Title: Srpk1, SRSF protein kinase 1 in Mus musculus [O70551]

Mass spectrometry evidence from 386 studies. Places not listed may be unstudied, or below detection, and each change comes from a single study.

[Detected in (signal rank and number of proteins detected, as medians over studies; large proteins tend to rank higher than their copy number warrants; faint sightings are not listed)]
• immortalized macrophages — rank 370 of 4900 (1 study)
• cortical GFP-negative cells — rank 400 of 3200 (1 study)
• Th2 cells — rank 660 of 7200 (2 studies, 610 to 710)
• bone marrow inflammatory monocytes — rank 700 of 6700 (1 study)
• IMG microglial cells — rank 950 of 7700 (2 studies, 910 to 980)
• KP-1 cells — rank 680 of 3600 (1 study)
• embryo head — rank 980 of 7400 (1 study)
• blood progenitor cells — rank 1100 of 8300 (1 study)
• BMA3.1A7 cells — rank 880 of 5500 (1 study)
• J774A.1 cells — rank 1000 of 5900 (1 study)
• B16-F10 cells — rank 1100 of 7400 (1 study)
• ML-1 cells — rank 1100 of 7000 (1 study)
• gastruloids — rank 950 of 5000 (1 study)
• T-cell blasts — rank 870 of 4100 (1 study)
• KPK cells — rank 840 of 3700 (1 study)
• Ba/F3 cells — rank 1000 of 4900 (3 studies, 800 to 1100)
• fetal liver HSPCs — rank 880 of 3800 (1 study)
• CD8+ T cells — rank 1200 of 6500 (15 studies, middle half 990 to 1600)
• preCFU-E bone marrow progenitors — rank 980 of 4400 (1 study)
• retinal progenitor cells — rank 1000 of 4700 (1 study)
• posterior presomitic mesoderm — rank 1300 of 7400 (1 study)
• head — rank 1200 of 5800 (1 study)
• anterior presomitic mesoderm — rank 1300 of 7500 (1 study)
• naive CD8+ T cells — rank 1100 of 4700 (2 studies, 900 to 1200)
• Hepa 1-6 cells — rank 1200 of 6100 (2 studies, 48 to 2400)
• kidney medullary cells — rank 1000 of 4200 (1 study)
• embryonic stem cells — rank 1100 of 4900 (26 studies, middle half 930 to 1500)
• activated splenocytes — rank 1200 of 5000 (1 study)
• somites — rank 1400 of 7500 (1 study)
• lymph node T cells — rank 1400 of 7000 (1 study)
• spermatogonia — rank 1300 of 5900 (2 studies, 960 to 1600)
• activated CD4+ T cells — rank 1100 of 4600 (2 studies, 960 to 1300)
• LM3 cells — rank 1300 of 5800 (1 study)
• cytotoxic T cells — rank 1400 of 6600 (5 studies, 1300 to 1500)
• late 2-cell embryo — rank 1300 of 5200 (2 studies)
• embryo — rank 1300 of 5400 (2 studies, 1100 to 1600)
• neural stem cells — rank 1400 of 6000 (2 studies, 1000 to 1800)
• CD4+ T cells — rank 1400 of 6100 (9 studies, middle half 1100 to 1500)
• neocortex — rank 1300 of 5100 (1 study)
• spermatocytes — rank 1600 of 7000 (1 study)
• mIMCD-3 cells — rank 1300 of 5100 (2 studies, 920 to 1700)
• immortalized bone marrow-derived macrophages — rank 1300 of 4800 (4 studies, 1000 to 2000)
• E0771 cells — rank 1500 of 6000 (1 study)
• naive CD4+ T cells — rank 1100 of 3500 (4 studies, 900 to 1600)
• MII oocytes — rank 1400 of 5200 (3 studies, 1400 to 1500)
• Neuro-2a cells — rank 1600 of 6900 (3 studies, 810 to 2300)
• Hoxb8 progenitor cells — rank 1300 of 4800 (1 study)
• round spermatids — rank 1500 of 6100 (2 studies, 1000 to 2000)
• AML cells — rank 1500 of 5600 (1 study)
• T cells — rank 1600 of 6100 (3 studies, 660 to 1900)
• preMegE bone marrow progenitors — rank 1300 of 4200 (1 study)
• late 1-cell embryo — rank 1500 of 5200 (2 studies, 1400 to 1500)
• pluripotent stem cells — rank 1700 of 7000 (1 study)
• blastocyst — rank 1400 of 4400 (3 studies, 860 to 2800)
• Pfa1 cells — rank 1300 of 4100 (1 study)
• Th17 cells — rank 1400 of 4600 (2 studies, 1200 to 1600)
• MutuDC cells — rank 1700 of 6400 (1 study)
• BV-2 cells — rank 1600 of 6000 (5 studies, 1400 to 1800)
• MEF cells — rank 1600 of 5100 (1 study)
• C2C12 cells — rank 1700 of 6100 (2 studies, 1400 to 2000)
• spinal cord macrophages — rank 2000 of 8400 (1 study)
• cortical neurons (Mus musculus with West Nile virus) — rank 1600 of 4800 (1 study)
• spleen T cells — rank 1300 of 3300 (1 study)
• RAW264.7 cells — rank 1600 of 5300 (3 studies, 1100 to 2000)
• mammary tumor cells — rank 1200 of 2700 (1 study)
• intestinal crypts — rank 1500 of 4100 (1 study)
• activated T cells — rank 1100 of 2300 (1 study)
• pre-B cells — rank 1300 of 3100 (1 study)
• oocytes — rank 1400 of 3600 (5 studies, 1200 to 2000)
• iKras PDAC cells — rank 1700 of 5100 (1 study)
• activated B cells — rank 2100 of 7800 (2 studies, 1500 to 2700)
• CLU177 cells — rank 1600 of 4100 (1 study)
• lung adenocarcinoma cells — rank 1800 of 5500 (1 study)
• hematopoietic progenitor cells — rank 2000 of 6600 (1 study)
• forepaw — rank 1400 of 3500 (1 study)
• back skin — rank 1500 of 3600 (1 study)
• lung tumor — rank 1800 of 5500 (1 study)
• oocytes and preimplantation embryos — rank 1300 of 2600 (1 study)
• fibroblasts — rank 2000 of 6400 (2 studies, 1600 to 2400)
• testis — rank 1900 of 5500 (8 studies, middle half 1500 to 2000)
• lung tumor-derived cells — rank 1100 of 2000 (1 study)
• lineage-negative bone marrow cells — rank 1600 of 4000 (1 study)
• kidney abscess (Mus musculus with Staphylococcus aureus) — rank 1200 of 2100 (1 study)
• embryonic fibroblasts — rank 1900 of 5500 (23 studies, middle half 1400 to 2400)
• NIH-3T3 cells — rank 1800 of 4900 (7 studies, 1100 to 2200)
• blood basophils — rank 1600 of 3700 (1 study)
• intestinal organoids — rank 1800 of 4600 (3 studies, 1700 to 3900)
• Hoxb8-FL cells — rank 1400 of 2600 (1 study)
• pancreatic cancer organoids — rank 1900 of 5100 (1 study)
• mast cells — rank 2200 of 6600 (1 study)
• small intestine epithelium — rank 1900 of 4900 (1 study)
• LSK hematopoietic stem and progenitor cells — rank 1100 of 1500 (1 study)
• ileum — rank 2100 of 6100 (1 study)
• primary myoblasts — rank 1900 of 5000 (2 studies, 1800 to 2100)
• full-grown oocytes — rank 1600 of 3400 (1 study)
• pancreas — rank 2400 of 7400 (2 studies, 2200 to 2700)
• MH22a cells — rank 2200 of 6300 (1 study)
• spinal cord stem cell cultures — rank 2500 of 7700 (1 study)
• neuroblastoma tumor — rank 2600 of 8200 (2 studies, 2400 to 2800)
• cardiomyocytes — rank 2100 of 5500 (1 study)
• MPC3 cells — rank 1400 of 2500 (1 study)
• colon epithelial cells — rank 2400 of 6800 (3 studies, 1200 to 3000)
• small cell lung cancer cells — rank 2200 of 5700 (1 study)
• muscle stem cells — rank 2400 of 6900 (1 study)
• TtT/GF cells — rank 1300 of 2000 (1 study)
• lens — rank 1600 of 3200 (1 study)
• proximal colon — rank 2300 of 5900 (1 study)
• LLC cells — rank 2200 of 5500 (1 study)
• 1-cell embryo — rank 1500 of 2500 (1 study)
• Pfa1 embryonic fibroblasts — rank 1300 of 1900 (1 study)
• distal colon — rank 2300 of 6000 (1 study)
• B16 cells — rank 2300 of 5600 (1 study)
• cancer-associated fibroblasts — rank 2300 of 5500 (1 study)
• intestine — rank 2700 of 7600 (3 studies, 2200 to 2800)
• muscle satellite cells — rank 1600 of 2700 (1 study)
• B cells — rank 2600 of 6800 (2 studies, 2100 to 3000)
• CGR8 cells — rank 2400 of 6000 (1 study)
• stomach — rank 2800 of 8000 (2 studies, 2400 to 3100)
• natural killer cells — rank 2100 of 4600 (2 studies, 2000 to 2200)
• bone marrow monocytes — rank 2000 of 4100 (1 study)
• spinal cord neural stem cells — rank 2300 of 5400 (1 study)
• MIN6 cells — rank 2400 of 5600 (2 studies, 1900 to 2900)
• bEnd.3 cells — rank 2400 of 5600 (1 study)
• thymus — rank 2900 of 7800 (3 studies, 2200 to 3900)
• AML12 cells — rank 2100 of 4100 (3 studies, 1900 to 2400)
• pancreatic cancer cells — rank 2800 of 7100 (1 study)
• tenocytes — rank 2600 of 6200 (1 study)
• GT1-7 cells — rank 2000 of 3700 (1 study)
• tail tendon — rank 1600 of 2300 (1 study)
• mini-oocytes — rank 2600 of 6000 (1 study)
• reticulocytes — rank 1700 of 2500 (1 study)
• bone marrow-derived macrophages — rank 2700 of 6300 (6 studies, 1400 to 4400)
• hippocampal neurons — rank 3100 of 8000 (1 study)
• pancreatic epithelial cells — rank 2500 of 5400 (1 study)
• marginal zone B cells — rank 2500 of 4900 (1 study)
• splenic marginal zone B cells — rank 2500 of 4900 (1 study)
• kidney — rank 2900 of 6700 (10 studies, middle half 1900 to 3600)
• peritoneal exudate cells — rank 2500 of 4700 (1 study)
• forebrain excitatory neurons — rank 2500 of 4700 (1 study)
• bone marrow pro/pre-B cells — rank 2300 of 4200 (1 study)
• induced regulatory T cells — rank 2300 of 3800 (1 study)
• preosteoclasts — rank 2800 of 5600 (1 study)
• Paneth cells — rank 2500 of 4600 (1 study)
• pancreatic islets — rank 3400 of 8400 (3 studies, 1200 to 4300)
• colon — rank 3200 of 7500 (5 studies, 2100 to 3900)
• bone marrow — rank 3300 of 7600 (2 studies, 2700 to 3800)
• heart — rank 3100 of 6500 (3 studies, 2800 to 3700)
• bone marrow neutrophils — rank 2500 of 4200 (1 study)
• granulosa cells — rank 2200 of 3200 (1 study)
• Paneth cells (Mus musculus with Salmonella enterica) — rank 2700 of 4600 (1 study)
• spleen — rank 3300 of 7000 (10 studies, middle half 2200 to 3500)
• cortical neurons — rank 3000 of 5800 (6 studies, 1700 to 4100)
• spleen B cells — rank 3000 of 5900 (2 studies, 3000 to 3100)
• gastric epithelial cells — rank 2600 of 4400 (1 study)
• striatum — rank 3500 of 7800 (3 studies, 3500 to 4000)
• peritoneal mast cells — rank 2800 of 4700 (1 study)
• pericytes — rank 2800 of 5000 (1 study)
• frontal cortex — rank 3000 of 5400 (2 studies, 2600 to 3400)
• small intestine — rank 3400 of 6900 (1 study)
• cardiac outflow tract — rank 3200 of 6200 (1 study)
• embryonic cerebral cortex — rank 3200 of 6200 (2 studies, 2500 to 4000)
• γδT17 cells — rank 3200 of 6100 (1 study)
• hepatoma cells — rank 3800 of 8600 (1 study)
• lung — rank 3500 of 7300 (8 studies, middle half 2900 to 5000)
• skin fibroblasts — rank 3000 of 5400 (1 study)
• Hoxb8-derived neutrophils — rank 2600 of 3900 (1 study)
• podocytes — rank 3600 of 7400 (1 study)
• calvarial osteoblasts — rank 3000 of 4800 (1 study)
• hepatocytes — rank 3800 of 7700 (2 studies, 2600 to 5000)
• retina — rank 3700 of 7300 (3 studies, 3200 to 5100)
• macrophages — rank 3200 of 5500 (2 studies, 2900 to 3500)
• cultured microglia — rank 3700 of 7000 (1 study)
• brain — rank 3700 of 7100 (10 studies, middle half 3200 to 4000)
• kidney tubules — rank 3500 of 6100 (2 studies, 3400 to 3600)
• hippocampus — rank 3800 of 7100 (4 studies, 3500 to 5800)
• colon (Mus musculus with Citrobacter rodentium) — rank 3100 of 4700 (1 study)
• intestinal epithelial cells — rank 3900 of 7300 (1 study)
• lung fibroblasts — rank 3900 of 7100 (1 study)
• glomeruli — rank 4600 of 9700 (1 study)
• N9 microglia — rank 3700 of 6300 (1 study)
• cerebral cortex — rank 3800 of 6600 (5 studies, 3300 to 4600)
• ovary — rank 3900 of 6900 (2 studies, 3700 to 4100)
• gonadal white adipocytes — rank 4100 of 7600 (1 study)
• hypothalamus — rank 3700 of 6300 (1 study)
• liver-recruited macrophages — rank 3200 of 4600 (1 study)
• primary neurons — rank 4500 of 9200 (1 study)
• liver — rank 3900 of 6900 (22 studies, middle half 3600 to 4200)
• brain endothelial cells — rank 3700 of 5500 (1 study)
• NSC-34 cells — rank 4000 of 6300 (1 study)
• thalamus — rank 4700 of 8800 (1 study)
• prefrontal cortex — rank 4000 of 6300 (2 studies, 4000 to 4100)
• cerebellum — rank 4400 of 6900 (3 studies, 4300 to 4600)
• thoracic aorta — rank 4700 of 7900 (1 study)
• spinal cord — rank 4500 of 6900 (1 study)
• diaphragm — rank 4300 of 6100 (1 study)
• brown adipose tissue — rank 5300 of 7900 (1 study)

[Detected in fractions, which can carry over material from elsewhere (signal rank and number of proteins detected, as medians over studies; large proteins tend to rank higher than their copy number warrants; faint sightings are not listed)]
• testis, 80S ribosomes — rank 120 of 1400 (1 study)
• brain endothelial cells, extracellular vesicles — rank 490 of 4900 (1 study)
• embryonic fibroblasts, chromatin gradient fraction 4 — rank 360 of 1900 (1 study)
• induced regulatory T cells, cell surface — rank 480 of 2400 (1 study)
• embryonic stem cells, cytosol — rank 710 of 3300 (1 study)
• neocortex, 80S ribosomes — rank 600 of 2200 (1 study)
• J774 macrophages, light membranes — rank 720 of 3100 (1 study)
• embryonic stem cells, mitotic chromosomes — rank 760 of 3100 (1 study)
• brain microvessels, microvascular fragments — rank 1300 of 9100 (1 study)
• stem cells, chromatin — rank 1100 of 4300 (1 study)
• embryonic stem cells, nucleus — rank 1200 of 5400 (2 studies, 1100 to 1400)
• mesothelial cells, cytosol — rank 1100 of 4200 (1 study)
• embryonic stem cells, chromatin — rank 1400 of 6100 (2 studies, 860 to 2000)
• C2C12 cells, cytoplasm — rank 1700 of 6900 (1 study)
• pluripotent stem cells, chromatin — rank 1600 of 5600 (1 study)
• bone marrow, cytoplasm — rank 2000 of 7300 (1 study)

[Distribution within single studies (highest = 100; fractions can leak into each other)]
• blastocyst 100, morula 73, 8-cell embryo 64, late 2-cell embryo 56, down to late 1-cell embryo 47
• BV-2 cells 100, cultured microglia 18, microglia 14
• fractions of neural stem cells: cytosol 100, whole 55, nucleus 25
• fractions of 4T1 cells: large extracellular vesicles 100, blebbisomes 93, small extracellular vesicles 60, 2800 g pellet 49

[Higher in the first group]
• LPS + IL-4 stimulation vs naive — primary B cells from mouse lymph nodes, activated in culture — 3.3x (n=3)
• activated vs naive — primary B cells from mouse lymph nodes — 4.2x (n=3)
• LPS and IL-4 (24 h) vs naive — CD19+ B cells sorted from lymph nodes of adult C57BL/6 mice — 3.2x (n=3)
• TLR9 ligand added vs none, in wild-type B cells stimulated with anti-IgM and anti-CD40 — splenic CD23+ B cells from mice, purified and stimulated in vitro — 1.4x (n=4)
• TLR9 ligand added vs none, in Rock1 knockout B cells stimulated with anti-IgM and anti-CD40 — splenic CD23+ B cells from mice, purified and stimulated in vitro — 1.4x (n=4)
• anti-CD40 (40 h) vs naive — B cells purified from lymph nodes of adult C57BL/6 mice — 2.3x (n=3)
• anti-CD40 + IL-4 (40 h) vs naive — B cells purified from lymph nodes of adult C57BL/6 mice — 4.3x (n=3)
• anti-IgM (40 h) vs naive — B cells purified from lymph nodes of adult C57BL/6 mice — 3.4x (n=3)
• anti-IgM + anti-CD40 (40 h) vs naive — B cells purified from lymph nodes of adult C57BL/6 mice — 4.1x (n=3); this study has 2 more such comparisons
• blastocyst vs full-grown oocyte — blastocysts from C57BL/6J female x PWK/PhJ male mice, cultured in vitro from 8-cell embryos vs full-grown oocytes of C57BL/6J female mice — 1.9x (n=2)
• leukemia with heterozygous mutant IL7R vs control pro/pre-B cells — sorted CD45-intermediate B220-intermediate IgM-negative pro- and pre-B cell precursors from bone marrow of mice — 1.7x (n=3)
• Usp30 knockout vs wild type, IL-2 maintained — in vitro activated cytotoxic T lymphocytes from mouse, maintained in IL-2 — 1.6x (n=4)
• Usp30 knockout vs wild type, both restimulated with anti-CD3 for 4.5 h — in vitro activated cytotoxic T lymphocytes from mouse, maintained in IL-2 — 1.6x (n=4)
• Usp30 knockout vs wild type, both restimulated with anti-CD3 for 4.5 h plus cycloheximide — in vitro activated cytotoxic T lymphocytes from mouse, maintained in IL-2 — 1.6x (n=4)
• 48 h of epiblast-like cell induction vs untreated — mouse embryonic stem cells (E14TG2a) differentiated towards epiblast-like cells — 1.9x (n=4)
• 72 h of epiblast-like cell induction vs untreated — mouse embryonic stem cells (E14TG2a) differentiated towards epiblast-like cells — 1.8x (n=4)
• epiblast-like stem cells (72 h) vs 2iL ground state — mouse E14Tg2a embryonic stem cells — 1.6x (n=3)
• RAPIDASH eluate vs sucrose cushion pellet — ribosome-associated proteins enriched by RAPIDASH from mouse E14 embryonic stem cells vs ribosome-containing sucrose cushion pellet from mouse E14 embryonic stem cells — 1.3x (n=3)
• epiblast-like cells (48 h differentiation) vs naive embryonic stem cells, both wild type — epiblast-like cells differentiated for 48 h from mouse J1 embryonic stem cells vs naive mouse J1 embryonic stem cells cultured in 2i/LIF — 1.8x (n=3)
• medium from Atg7 knockout adipocytes vs medium from wild type adipocytes, both on high-fat diet — medium conditioned for 24 h by gonadal white adipose tissue adipocytes from high-fat-diet-fed mice — 1.5x (n=4)
• wild-type Citrobacter rodentium infection vs uninfected — intestinal epithelial cells isolated from the colon of mice — 1.4x (n=2)
• low arginine vs normal arginine medium, both with DMSO — mouse MBEC4 brain microvascular endothelial cells — 1.5x (n=3)
• low arginine vs normal arginine medium, both with GCN2iB — mouse MBEC4 brain microvascular endothelial cells — 1.6x (n=3)
• valinomycin with oleic acid vs valinomycin alone — mouse NIH-3T3 fibroblasts — quantified only in Valinomycin + oleic acid (n=3)
• Ube2h conditional knockout (Vav1-Cre) vs wild type — sorted blood reticulocytes of mice — 1.7x (n=3)
• Maea conditional knockout (Vav1-Cre) vs wild type — sorted blood reticulocytes of mice — 2x (n=2)
• spared nerve injury vs sham surgery, 14 days after — sciatic nerve of 4-week-old male mice — 1.6x (n=6)
• activated (CD11a-positive) vs control (CD11a-negative) CD4+ T cells, in P2rx7 knockout mice — flow-sorted splenic CD4+ T cells from Plasmodium chabaudi-infected mice at day 6 of infection — 1.7x (n=3)

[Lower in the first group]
• trametinib plus nintedanib (7 days) vs untreated — secreted proteins in concentrated culture supernatant of mouse 9091 pancreatic cancer cells — 1.8x (n=3)
• ZNG1 mutant vs wild type, both with Beng50 — cultured mouse cells with mutant ZNG1 vs cultured mouse cells with wild-type ZNG1 — 2.1x (n=4)
• 96 h vs 0 h — mouse embryonic stem cell-derived gastruloids — 1.6x (n=3)
• 120 h vs 0 h — mouse embryonic stem cell-derived gastruloids — 1.7x (n=3)
• day 4 neutrophils vs day 0 progenitors, control cells — neutrophils differentiated from mouse Hoxb8 cells for 4 days vs mouse Hoxb8 cell-derived progenitors, before differentiation — 2.9x (n=3)
• differentiated enterocyte-like state (Wnt inhibition with IWP-2) vs crypt-like state (Wnt stimulation with CHIR99021) — mini-gut organoids grown from mouse Lgr5+ intestinal stem cells in Matrigel — 1.8x (n=3)
• differentiated (Wnt inhibition, IWP-2) vs crypt-like (Wnt stimulation, CHIR99021) — mini-gut organoids grown in Matrigel from mouse Lgr5+ intestinal stem cells — 1.8x (n=3)
• day 21 vs day 7 of osteogenic differentiation — matrix vesicles isolated from extracellular matrix of MC3T3-E1 mouse osteoblast cultures — 1.8x (n=3)
• valinomycin vs vehicle — mouse NIH-3T3 fibroblasts — quantified only in DMSO control (n=3)
• postnatal day 15 vs day 10 — oocytes isolated from mouse ovaries — 1.9x (n=6)

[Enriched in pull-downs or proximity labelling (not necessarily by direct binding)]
• FUS pull-down vs control pull-down — affinity pull-downs from cultured mouse cells — 6.7x (n=4)
• Klf2 pull-down vs control pull-down — nuclear extracts of mouse embryonic stem cells incubated with beads — 3.4x (n=2, technical repeats)
• Mta2-GFP pull-down vs untagged control pull-down, both after Mbd3 deletion — anti-GFP pull-downs from nuclear extracts of mouse E14 embryonic stem cells — quantified only in Mta2 bait Mbd3 deleted (n=3, technical repeats)
• FLAG-Eif4a2 isoform 1 pull-down vs empty FLAG vector — anti-FLAG pull-downs from Eif4a2-knockout mouse embryonic stem cells — quantified only in Eif4a2 iso1 (n=3)
• TRF2 ChIP vs IgG ChIP — ChIP pull-downs of crosslinked chromatin from mouse R1E embryonic stem cells — 2.4x (n=4)
• wild-type SFPQ pull-down vs empty vector — co-immunoprecipitations from mouse N2A cells expressing HA-tagged human SFPQ variants or empty vector — 2.2x (n=4)
• altSFPQ pull-down vs empty vector — co-immunoprecipitations from mouse N2A cells expressing HA-tagged human SFPQ variants or empty vector — 2.2x (n=4)
• Biotin-pd7SK pull-down vs scrambled Biotin-scr control — streptavidin pull-downs with biotinylated RNA oligonucleotides from lysate of mouse NSC-34 cells — 4.7x (n=3)
• SRPK1 pull-down vs IgG control — anti-SRPK1 and control IgG immunoprecipitates from adult mouse testis lysate — 170x (n=3)

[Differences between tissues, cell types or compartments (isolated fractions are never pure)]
• cerebellum vs frontal cortex — Mus musculus — 1.5x lower (n=8)
• GFP-positive interneurons vs GFP-negative cells, both from sham mice — Mus musculus — 1.8x higher (n=6)
• kidney vs brain — Mus musculus — 1.3x higher (n=2)
• kidney vs liver, ZT4 — Mus musculus nuclear extract — 1.6x higher (n=3)
• nucleus vs whole cell input — mouse neural stem cells — 2.2x lower (n=4)
• nucleus vs cytosol — mouse neural stem cells — 4.1x lower (n=4)
• pDC vs cDC2 — Mus musculus — 1.7x lower (n=4)
• TIS vs parental cell lysate — Mus musculus T-cell blasts — 10x lower (n=3)
• exosomes vs parental cell lysate — Mus musculus T-cell blasts — 14x lower (n=3)
• TIS vs parental cell lysate — Mus musculus T-cell blasts — 6.9x lower (n=3)
• exosomes vs parental cell lysate — Mus musculus T-cell blasts — 2.6x lower (n=3)

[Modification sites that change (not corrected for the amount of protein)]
• S309 phosphorylation (O70551): dexamethasone vs untreated, both insulin-stimulated — mouse 3T3-L1 adipocytes differentiated in culture — 2.3x lower (n=4)
• S309 phosphorylation (O70551): TNF vs untreated, both insulin-stimulated — mouse 3T3-L1 adipocytes differentiated in culture — 1.6x lower (n=4)
• S309 phosphorylation (O70551): dexamethasone vs untreated, both unstimulated — mouse 3T3-L1 adipocytes differentiated in culture — 2.4x lower (n=4)
• S309 phosphorylation (O70551): JAK2 V617F vs wild-type JAK2, both untreated — mouse Ba/F3 pro-B cells expressing JAK2 — 2.9x lower (n=4)
• S309 phosphorylation (O70551): EPO vs untreated, wild-type JAK2 — mouse Ba/F3 pro-B cells expressing JAK2 — 1.5x lower (n=4)
• S309 phosphorylation (O70551): 32 °C vs 37 °C, both in 350 mOsm/l medium — quiescent primary lung fibroblasts from mice, grown to confluence in culture — 1.4x lower (n=2)
• S311 phosphorylation (O70551): dexamethasone vs untreated, both insulin-stimulated — mouse 3T3-L1 adipocytes differentiated in culture — 1.8x lower (n=4)
• S311 phosphorylation (O70551): dexamethasone vs untreated, both unstimulated — mouse 3T3-L1 adipocytes differentiated in culture — 1.9x lower (n=4)
• S311 phosphorylation (O70551): JAK2 V617F vs wild-type JAK2, both untreated — mouse Ba/F3 pro-B cells expressing JAK2 — 2.5x lower (n=4)
• S311 phosphorylation (O70551): day 3 vs day 1 after plating, wild-type Erk1 — mouse NIH3T3 cell clones stably expressing human Erk1 — 3.2x lower (n=3)
• S311 phosphorylation (O70551): day 3 vs day 1 after plating, Erk1 R84H — mouse NIH3T3 cell clones stably expressing human Erk1 — 12x lower (n=3)
• S450 phosphorylation (O70551): chronic insulin vs untreated, both insulin-stimulated — mouse 3T3-L1 adipocytes differentiated in culture — 2x higher (n=4)
• S450 phosphorylation (O70551): dexamethasone vs untreated, both unstimulated — mouse 3T3-L1 adipocytes differentiated in culture — 1.6x lower (n=4)
• S51 phosphorylation (O70551): dexamethasone vs untreated, both unstimulated — mouse 3T3-L1 adipocytes differentiated in culture — 1.6x lower (n=4)
• S51 phosphorylation (O70551): 450 mOsm/l medium vs 350 mOsm/l control, both at 37 °C — quiescent primary lung fibroblasts from mice, grown to confluence in culture — 1.3x higher (n=2)
• T318 phosphorylation (O70551): 32 °C vs 37 °C, both in 350 mOsm/l medium — quiescent primary lung fibroblasts from mice, grown to confluence in culture — 1.5x lower (n=2)
• T448 phosphorylation (O70551): chronic insulin vs untreated, both insulin-stimulated — mouse 3T3-L1 adipocytes differentiated in culture — 2x higher (n=4)
• T448 phosphorylation (O70551): chronic insulin vs untreated, both unstimulated — mouse 3T3-L1 adipocytes differentiated in culture — 2x higher (n=4)
• T448 phosphorylation (O70551): 72 h of epiblast-like cell induction vs untreated — mouse embryonic stem cells (E14TG2a) differentiated towards epiblast-like cells — 2.5x higher (n=4)